HECT, UBA and WWE domain containing E3 ubiquitin protein ligase 1 (HUWE1) in Chlorocebus sabaeus

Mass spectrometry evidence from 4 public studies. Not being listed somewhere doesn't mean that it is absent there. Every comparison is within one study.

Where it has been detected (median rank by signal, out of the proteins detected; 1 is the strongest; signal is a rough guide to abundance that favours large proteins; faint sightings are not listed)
• Vero E6 cells (Chlorocebus sabaeus with Severe acute respiratory syndrome coronavirus 2): rank 980 of 4400 (3 studies, 400 to 1800)
• Vero E6 cells: rank 1100 of 5100 (2 studies, 330 to 2000)
• COS-7 cells: rank 1900 of 7900 (1 study)